== BCL9 – BCL9 transcription coactivator in Gallus gallus [A0A1D5PQ44] ==

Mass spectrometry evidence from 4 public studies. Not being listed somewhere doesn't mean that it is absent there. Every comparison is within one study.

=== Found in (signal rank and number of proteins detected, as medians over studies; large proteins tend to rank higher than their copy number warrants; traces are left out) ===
midbrain: #2200 of 5800 (1 study)
chondrogenic micromass culture: #3400 of 5900 (1 study)
brain: #4200 of 6300 (1 study)

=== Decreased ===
chondrogenic micromass cultures from chicken embryonic limb bud chondroprogenitor cells | day 15 vs day 1 of chondrogenic culture | quantified only in Day 1 (n=3)
chondrogenic micromass cultures from chicken embryonic limb bud chondroprogenitor cells | day 6 vs day 1 of chondrogenic culture | quantified only in Day 1 (n=3)

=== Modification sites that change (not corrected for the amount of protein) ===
S313+S316+S319 phosphorylation (A0A1D5PQ44): chicken embryos (blastoderm) | cold storage at 16 °C for 1 day vs fresh | 1.4-fold lower (n=3)
S35 phosphorylation (A0A1D5PQ44): chicken embryos (blastoderm) | diapause (cold storage at 16 °C for about a week) vs fresh | 1.4-fold lower (n=3)
S35 phosphorylation (A0A1D5PQ44): chicken embryos (blastoderm) | 4 h incubation at 37.8 °C vs diapause | 1.4-fold higher (n=3)
S913 phosphorylation (A0A1D5PQ44): chicken embryos (blastoderm) | cold storage at 16 °C for 1 day vs fresh | 1.4-fold lower (n=3)
S913 phosphorylation (A0A1D5PQ44): chicken embryos (blastoderm) | diapause (cold storage at 16 °C for about a week) vs fresh | 1.4-fold lower (n=3)
T115 phosphorylation (A0A1D5PQ44): chicken embryos (blastoderm) | cold storage at 16 °C for 1 day vs fresh | 1.6-fold lower (n=3)
T115 phosphorylation (A0A1D5PQ44): chicken embryos (blastoderm) | diapause (cold storage at 16 °C for about a week) vs fresh | 2-fold lower (n=3)
T115 phosphorylation (A0A1D5PQ44): chicken embryos (blastoderm) | 4 h incubation at 37.8 °C vs diapause | 1.3-fold higher (n=3)
T256 phosphorylation (A0A1D5PQ44): chicken embryos (blastoderm) | diapause (cold storage at 16 °C for about a week) vs fresh | 1.5-fold lower (n=3)
T256 phosphorylation (A0A1D5PQ44): chicken embryos (blastoderm) | 4 h incubation at 37.8 °C vs diapause | 1.3-fold higher (n=3)